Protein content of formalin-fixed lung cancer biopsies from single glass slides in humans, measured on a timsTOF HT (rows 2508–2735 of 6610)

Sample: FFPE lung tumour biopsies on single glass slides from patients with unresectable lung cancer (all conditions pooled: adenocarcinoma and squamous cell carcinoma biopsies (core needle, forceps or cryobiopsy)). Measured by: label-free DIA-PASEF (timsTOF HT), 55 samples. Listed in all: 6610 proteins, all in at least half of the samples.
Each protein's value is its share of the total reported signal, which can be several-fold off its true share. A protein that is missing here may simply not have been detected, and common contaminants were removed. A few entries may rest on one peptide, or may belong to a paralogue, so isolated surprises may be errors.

symbol	share (ppm)
AGO1	60
PLOD1	60
MRPL48	60
CLINT1	60
GOLGA7	60
LCLAT1	60
SIRT2	60
MMP8	60
RBM33	60
FMR1	60
ZNF326	60
RAB25	60
MIA2	60
VPS45	59
MRPS26	59
MRPL11	59
GSTZ1	59
ARMC10	59
GALNT7	59
NAT10	59
ENOPH1	59
TBK1	59
RAB33B	59
DOCK2	59
TMEM40	59
WRNIP1	59
C1R	59
AGA	59
LMAN2L	59
STX5	59
EML3	59
VAC14	59
EVL	59
NDUFAF4	59
PARVG	59
WFS1	59
HK2	59
FAM114A1	59
CLNS1A	59
HSPA13	59
NEBL	59
AARS2	59
CLPTM1	59
MMP2	59
GALK2	59
TM7SF2	59
GIT1	58
TACO1	58
DBR1	58
LTBP4	58
SAE1	58
MCU	58
GK	58
LMO7	58
IPO7	58
DNAJB6	58
UBE2J1	58
PAK1	58
POLR1C	58
LPCAT2	58
AMDHD2	58
SYNGR2	58
CSNK1A1	58
HDGFL3	58
VPS26B	58
FKBP8	58
TMEM126A	58
SORBS1	58
TRIM22	58
MXRA7	58
PDHX	58
THOC1	58
BCAT2	58
RAB35	58
ATXN3	58
CARS2	58
C7	58
EMC3	58
PTPN12	58
RAB3GAP2	58
MRPL28	57
GOLPH3	57
PARVB	57
MRPS28	57
PRPS2	57
ENDOG	57
UXT	57
PELP1	57
LPCAT3	57
CD276	57
MTHFD2	57
GAPVD1	57
MAN2B1	57
SVIL	57
COA3	57
MFN1	57
NDRG2	57
CPD	57
PDP1	57
UBE2L3	57
S100A12	57
SYNPO	57
S100A16	57
ITGA1	57
POF1B	57
HDGFL2	57
UBLCP1	57
XRCC1	57
ERAP2	57
ALDH7A1	57
FYTTD1	57
MAPKAPK2	57
LEMD3	57
KANK2	57
OTUD4	57
PRKCD	57
GDAP1	57
CFDP1	57
NFIC	57
GADD45GIP1	57
RABEP2	57
RAB3GAP1	57
CHAMP1	57
HNRNPLL	57
NUP37	57
RBM27	57
MFGE8	57
SRPX	57
ITGAX	57
SAR1B	57
HMGCS1	57
LRRFIP2	56
SEC61B	56
MEPCE	56
PLEK	56
CSTF3	56
CTSH	56
STX6	56
SELENOP	56
ACOT13	56
COPG2	56
ALDH1A3	56
PPP1R12C	56
SLMAP	56
STAM2	56
CDK9	56
COL15A1	56
KIAA1217	56
STAP2	56
CD99	56
DPY30	56
SLC7A5	56
NIFK	56
CIAO2B	56
RAB32	56
BCL10	56
SMNDC1	56
WAS	56
CLPX	56
ARMCX3	56
PARP12	56
DOCK9	56
DHRS9	56
CDC42EP4	56
GTF3C5	56
VPS36	56
DPP9	56
ITGA3	56
ADSL	55
EXOSC5	55
CROCC	55
GRIPAP1	55
SHTN1	55
SDF4	55
NCKAP1L	55
MRRF	55
LAMTOR5	55
TMEM160	55
SAFB2	55
NQO2	55
NXF1	55
FAM184B	55
TARS3	55
FYCO1	55
PALM	55
IRF2BPL	55
PTGS1	55
VGLL4	55
APPL2	55
C1orf198	55
HYDIN	55
POGZ	55
CXCL13	55
RANBP3	55
VAMP8	55
PNKD	55
TIMM8B	55
BDH1	55
ARRB2	55
GCHFR	55
ATG3	55
ARFGEF2	55
MAP4K4	55
SKAP2	55
HERC4	55
MRPL1	54
NAGLU	54
TSR1	54
SIRT5	54
QTRT1	54
MRPL53	54
CUL4B	54
MRPL24	54
RASA1	54
SPINT1	54
MRPL20	54
AP1S1	54
RCL1	54
SLTM	54
LMOD1	54
GTF2B	54
RIC8A	54
PRRC1	54
TBCC	54
CYBA	54
HTRA3	54
DPYSL4	54
USP9X	54